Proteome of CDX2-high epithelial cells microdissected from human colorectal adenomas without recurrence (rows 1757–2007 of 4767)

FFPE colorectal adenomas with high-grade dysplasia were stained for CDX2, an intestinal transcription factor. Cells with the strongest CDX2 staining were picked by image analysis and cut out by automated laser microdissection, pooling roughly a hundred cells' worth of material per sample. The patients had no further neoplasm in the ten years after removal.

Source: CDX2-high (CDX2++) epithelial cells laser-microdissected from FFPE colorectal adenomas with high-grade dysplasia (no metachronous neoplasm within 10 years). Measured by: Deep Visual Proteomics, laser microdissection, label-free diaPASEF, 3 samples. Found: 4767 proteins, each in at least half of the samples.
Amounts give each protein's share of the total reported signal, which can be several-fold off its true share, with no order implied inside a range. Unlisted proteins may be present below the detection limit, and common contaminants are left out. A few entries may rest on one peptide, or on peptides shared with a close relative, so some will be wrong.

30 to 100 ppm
AARS2 (Alanine--tRNA ligase, mitochondrial)
ABR (Active breakpoint cluster region-related protein)
ACSM4 (Acyl-coenzyme A synthetase ACSM4, mitochondrial)
ACSS1 (Acetyl-coenzyme A synthetase 2-like, mitochondrial)
AGK (Acylglycerol kinase, mitochondrial)
AGPS (Alkyldihydroxyacetonephosphate synthase, peroxisomal)
AIP (AH receptor-interacting protein)
AK1 (Adenylate kinase isoenzyme 1)
AK4 (Adenylate kinase 4, mitochondrial)
AMPD2 (AMP deaminase 2)
ANKRD22 (Ankyrin repeat domain-containing protein 22)
ANXA6 (Annexin A6)
AP2A2 (AP-2 complex subunit alpha-2)
AP2M1 (AP-2 complex subunit mu)
AP3B1 (AP-3 complex subunit beta-1)
APOA1 (Apolipoprotein A-I)
ARFGEF2 (Brefeldin A-inhibited guanine nucleotide-exchange protein 2)
ARL8A (ADP-ribosylation factor-like protein 8A)
ARPC1B (Actin-related protein 2/3 complex subunit 1B)
ATP13A1 (Endoplasmic reticulum transmembrane helix translocase)
BRK1 (Protein BRICK1)
CCDC51 (Mitochondrial potassium channel)
CDC42 (Cell division control protein 42 homolog)
CDC5L (Cell division cycle 5-like protein)
CDK11A (Cyclin-dependent kinase 11A)
CEMIP2 (Cell surface hyaluronidase CEMIP2)
CHERP (Calcium homeostasis endoplasmic reticulum protein)
CHMP2A (Charged multivesicular body protein 2a)
CIRBP (Cold-inducible RNA-binding protein)
CLCC1 (Chloride channel CLIC-like protein 1)
CLMN (Calmin)
CNPY3 (Protein canopy homolog 3)
COPE (Coatomer subunit epsilon)
CRK (Adapter molecule crk)
CRKL (Crk-like protein)
CSNK2B (Casein kinase II subunit beta)
CSRP1 (Cysteine and glycine-rich protein 1)
CUL4A (Cullin-4A)
CUTA (Protein CutA)
CYB5A (Cytochrome b5)
CYP51A1 (Lanosterol 14-alpha demethylase)
DARS2 (Aspartate--tRNA ligase, mitochondrial)
DBR1 (Lariat debranching enzyme)
DCTD (Deoxycytidylate deaminase)
DCTN2 (Dynactin subunit 2)
DERA (Deoxyribose-phosphate aldolase)
DERPC (Decreased expression in renal and prostate cancer protein)
DIS3 (Exosome complex exonuclease RRP44)
DNPH1 (5-hydroxymethyl-dUMP N-hydrolase)
DOCK7 (Dedicator of cytokinesis protein 7)
DUSP23 (Dual specificity protein phosphatase 23)
EBP (3-beta-hydroxysteroid-Delta(8),Delta(7)-isomerase)
ECHDC1 (Ethylmalonyl-CoA decarboxylase)
EDC4 (Enhancer of mRNA-decapping protein 4)
EHHADH (Peroxisomal bifunctional enzyme)
EIF5A (Eukaryotic translation initiation factor 5A-1)
ELF1 (ETS-related transcription factor Elf-1)
EMC2 (ER membrane protein complex subunit 2)
EMC6 (ER membrane protein complex subunit 6)
EMG1 (Ribosomal RNA small subunit methyltransferase NEP1)
ENDOD1 (Endonuclease domain-containing 1 protein)
ENO2 (Gamma-enolase)
ERGIC2 (Endoplasmic reticulum-Golgi intermediate compartment protein 2)
ETFDH (Electron transfer flavoprotein-ubiquinone oxidoreductase, mitochondrial)
EXOC4 (Exocyst complex component 4)
EXOSC7 (Exosome complex component RRP42)
FABP3 (Fatty acid-binding protein, heart)
FAF2 (FAS-associated factor 2)
FAM162A (Protein FAM162A)
FNDC3A (Fibronectin type-III domain-containing protein 3A)
G3BP2 (Ras GTPase-activating protein-binding protein 2)
GAA (Lysosomal alpha-glucosidase)
GATAD2B (Transcriptional repressor p66-beta)
GGCT (Gamma-glutamylcyclotransferase)
GNB2 (G protein subunit beta 2)
GOLGA2 (Golgin subfamily A member 2)
GOLPH3L (Golgi phosphoprotein 3-like)
GSK3B (Glycogen synthase kinase-3 beta)
GTPBP10 (GTP-binding protein 10)
GUSB (Beta-glucuronidase)
HEPH (Hephaestin)
HINT1 (Adenosine 5'-monophosphoramidase HINT1)
HINT2 (Adenosine 5'-monophosphoramidase HINT2)
HIP1R (Huntingtin-interacting protein 1-related protein)
HMGB2 (High mobility group protein B2)
HSF1 (Heat shock factor protein 1)
HSPA14 (Heat shock 70 kDa protein 14)
IDE (Insulin-degrading enzyme)
IGHM (Immunoglobulin heavy constant mu)
IMP3 (U3 small nucleolar ribonucleoprotein protein IMP3)
IPO5 (Importin-5)
ISOC1 (Isochorismatase domain-containing protein 1)
ITGA3 (Integrin alpha-3)
KCTD14 (BTB/POZ domain-containing protein KCTD14)
KIAA2013 (Uncharacterized protein KIAA2013)
KIF2A (Kinesin-like protein KIF2A)
KRR1 (KRR1 small subunit processome component homolog)
LACTB (Serine beta-lactamase-like protein LACTB, mitochondrial)
LACTB2 (Endoribonuclease LACTB2)
LENG1 (Leukocyte receptor cluster member 1)
LHPP (Phospholysine phosphohistidine inorganic pyrophosphate phosphatase)
LIMS1 (LIM and senescent cell antigen-like-containing domain protein 1)
LIN7C (Protein lin-7 homolog C)
LPP (Lipoma-preferred partner)
LSM7 (U6 snRNA-associated Sm-like protein LSm7)
LSS (Lanosterol synthase)
LTF (Lactotransferrin)
LUC7L2 (LUC7 like 2, pre-mRNA splicing factor)
M0R2C6 (serine--tRNA ligase)
MBNL1 (Muscleblind-like protein 1)
MCCC1 (Methylcrotonoyl-CoA carboxylase subunit alpha, mitochondrial)
MKLN1 (Muskelin)
MRPL17 (Large ribosomal subunit protein bL17m)
MRPL23 (Large ribosomal subunit protein uL23m)
MRPL27 (Large ribosomal subunit protein bL27m)
MRPL39 (Large ribosomal subunit protein mL39)
MRPL53 (Large ribosomal subunit protein mL53)
MRPS2 (Small ribosomal subunit protein uS2m)
MRPS25 (Small ribosomal subunit protein mS25)
MRPS31 (Small ribosomal subunit protein mS31)
MRPS7 (Small ribosomal subunit protein uS7m)
MTAP (S-methyl-5'-thioadenosine phosphorylase)
MTIF2 (Translation initiation factor IF-2, mitochondrial)
MYEF2 (Myelin expression factor 2)
MYO7B (Unconventional myosin-VIIb)
NADSYN1 (Glutamine-dependent NAD(+) synthetase)
NBN (Nibrin)
NCBP2 (Nuclear cap-binding protein subunit 2)
NCKAP1 (Nck-associated protein 1)
NDUFB5 (NADH dehydrogenase [ubiquinone] 1 beta subcomplex subunit 5, mitochondrial)
NDUFS7 (NADH dehydrogenase [ubiquinone] iron-sulfur protein 7, mitochondrial)
NDUFV3 (NADH dehydrogenase [ubiquinone] flavoprotein 3, mitochondrial)
NELFB (Negative elongation factor B)
NFS1 (Cysteine desulfurase)
NFU1 (NFU1 iron-sulfur cluster scaffold homolog, mitochondrial)
NIT1 (Deaminated glutathione amidase)
NUBP1 (Cytosolic Fe-S cluster assembly factor NUBP1)
NUP214 (Nuclear pore complex protein Nup214)
NUP88 (Nucleoporin 88)
OARD1 (ADP-ribose glycohydrolase OARD1)
OAS3 (2'-5'-oligoadenylate synthase 3)
OAT (Ornithine aminotransferase, mitochondrial)
OSGEP (tRNA N6-adenosine threonylcarbamoyltransferase)
PBDC1 (Protein PBDC1)
PEF1 (Peflin)
PEPD (Xaa-Pro dipeptidase)
PGK2 (Phosphoglycerate kinase 2)
PGM5 (Phosphoglucomutase-like protein 5)
PICALM (Phosphatidylinositol-binding clathrin assembly protein)
PIP4K2C (Phosphatidylinositol 5-phosphate 4-kinase type-2 gamma)
PITRM1 (Presequence protease, mitochondrial)
PKN2 (Serine/threonine-protein kinase N2)
PLBD1 (Phospholipase B-like 1)
PLEKHA6 (Pleckstrin homology domain containing A6)
PM20D2 (Xaa-Arg dipeptidase)
PNKP (Polynucleotide kinase 3'-phosphatase)
PNN (Pinin)
POLR1A (DNA-directed RNA polymerase I subunit RPA1)
PPAT (Amidophosphoribosyltransferase)
PPID (Peptidyl-prolyl cis-trans isomerase D)
PPIE (Peptidyl-prolyl cis-trans isomerase E)
PPP1R1B (Protein phosphatase 1 regulatory subunit 1B)
PPP4C (Serine/threonine-protein phosphatase 4 catalytic subunit)
PRC1 (Protein regulator of cytokinesis 1)
PRKAG1 (5'-AMP-activated protein kinase subunit gamma-1)
PRP4K (Serine/threonine-protein kinase PRP4 homolog)
PRPF3 (U4/U6 small nuclear ribonucleoprotein Prp3)
PRPF40A (Pre-mRNA-processing factor 40 homolog A)
PRPSAP2 (Phosphoribosyl pyrophosphate synthase-associated protein 2)
PSMG1 (Proteasome assembly chaperone 1)
PTGFRN (Prostaglandin F2 receptor negative regulator)
PTGR1 (Prostaglandin reductase 1)
PTMS (Parathymosin)
PTPN1 (Tyrosine-protein phosphatase non-receptor type 1)
PTPN23 (Tyrosine-protein phosphatase non-receptor type 23)
RAB35 (Ras-related protein Rab-35)
RAB44 (Ras-related protein Rab-44)
RASAL1 (RasGAP-activating-like protein 1)
RBBP7 (Histone-binding protein RBBP7)
RBM47 (RNA-binding protein 47)
RBPMS (RNA-binding protein with multiple splicing)
REXO2 (Oligoribonuclease, mitochondrial)
RFC4 (Replication factor C subunit 4)
RFC5 (Replication factor C subunit 5)
RFT1 (Man(5)GlcNAc(2)-PP-dolichol translocation protein RFT1)
RIOX1 (Ribosomal oxygenase 1)
RPL3 (Large ribosomal subunit protein uL3)
SAMHD1 (Deoxynucleoside triphosphate triphosphohydrolase SAMHD1)
SAR1A (Small COPII coat GTPase SAR1A)
SEC23A (Protein transport protein Sec23A)
SEC24A (Protein transport protein Sec24A)
SH3GLB1 (Endophilin-B1)
SH3GLB2 (Endophilin-B2)
SH3PXD2B (SH3 and PX domain-containing protein 2B)
SHTN1 (Shootin-1)
SIRT5 (NAD-dependent protein deacylase sirtuin-5, mitochondrial)
SLK (STE20-like serine/threonine-protein kinase)
SMARCA4 (SMARCA4 isoform 2)
SMARCE1 (SWI/SNF-related matrix-associated actin-dependent regulator of chromatin subfamily E member 1)
SNAP29 (Synaptosomal-associated protein 29)
SNX5 (Sorting nexin-5)
SPTBN1 (Spectrin beta chain, non-erythrocytic 1)
SPTLC1 (Serine palmitoyltransferase 1)
SREK1 (Splicing regulatory glutamine/lysine-rich protein 1)
SRPRA (Signal recognition particle receptor subunit alpha)
SRSF10 (Serine/arginine-rich splicing factor 10)
ST14 (Suppressor of tumorigenicity 14 protein)
STAU1 (Double-stranded RNA-binding protein Staufen homolog 1)
STK24 (non-specific serine/threonine protein kinase)
STRAP (Serine-threonine kinase receptor-associated protein)
SUMO2 (Small ubiquitin-related modifier 2)
SYNJ2 (Synaptojanin-2)
TAP1 (Antigen peptide transporter 1)
TARS2 (Threonine--tRNA ligase, mitochondrial)
TBCC (Tubulin-specific chaperone C)
TBL1XR1 (F-box-like/WD repeat-containing protein TBL1XR1)
TGM2 (Protein-glutamine gamma-glutamyltransferase 2)
THOC5 (THO complex subunit 5)
TIMM44 (Mitochondrial import inner membrane translocase subunit TIM44)
TIMM8B (Mitochondrial import inner membrane translocase subunit Tim8 B)
TKFC (Triokinase/FMN cyclase)
TMEM126A (Transmembrane protein 126A)
TMEM167A (Protein kish-A)
TMEM238 (Transmembrane protein 238)
TMEM245 (Transmembrane protein 245)
TMF1 (TATA element modulatory factor)
TOM1L2 (TOM1-like protein 2)
TP53I11 (Tumor protein p53-inducible protein 11)
TPP2 (Tripeptidyl-peptidase 2)
TRA2B (Transformer-2 protein homolog beta)
TRAPPC5 (Trafficking protein particle complex subunit 5)
TRIM41 (E3 ubiquitin-protein ligase TRIM41)
TRIP10 (Cdc42-interacting protein 4)
TRIP6 (Thyroid receptor-interacting protein 6)
TRMT10C (tRNA methyltransferase 10 homolog C)
TRPM4 (Transient receptor potential cation channel subfamily M member 4)
TSFM (Elongation factor Ts, mitochondrial)
TUBA1C (Tubulin alpha chain)
TUBB4A (Tubulin beta-4A chain)
TUBB6 (Tubulin beta-6 chain)
TUBG1 (Tubulin gamma-1 chain)
UBR5 (E3 ubiquitin-protein ligase UBR5)
USP9X (Ubiquitin carboxyl-terminal hydrolase 9X)
VAT1 (Synaptic vesicle membrane protein VAT-1 homolog)
VPS28 (Vacuolar protein sorting-associated protein 28 homolog)
WASF2 (Actin-binding protein WASF2)
WDR18 (WD repeat-containing protein 18)
WDR48 (WD repeat-containing protein 48)
YIPF3 (Protein YIPF3)
ZFYVE19 (Abscission/NoCut checkpoint regulator)
ZSCAN18 (Zinc finger and SCAN domain-containing protein 18)